Mus musculus Slc35f1 (Solute carrier family 35 member F1)

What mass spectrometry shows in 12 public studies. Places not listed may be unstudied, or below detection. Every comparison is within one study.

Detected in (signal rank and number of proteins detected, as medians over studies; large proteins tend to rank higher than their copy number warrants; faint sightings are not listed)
- mixed forebrain culture [#2000 of 3300 (1 study)]
- cortical astrocytes [#3400 of 6500 (1 study)]
- hypothalamus [#3700 of 6700 (2 studies, 3600 to 3700)]
- primary neurons [#4400 of 9200 (1 study)]
- cerebral cortex [#3700 of 5900 (2 studies, 2600 to 4900)]
- brain [#4100 of 6600 (5 studies, 2600 to 4200)]

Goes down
- 4 weeks vs 1 week of age — brain of C57BL/6J mice — 6.7x (n=9)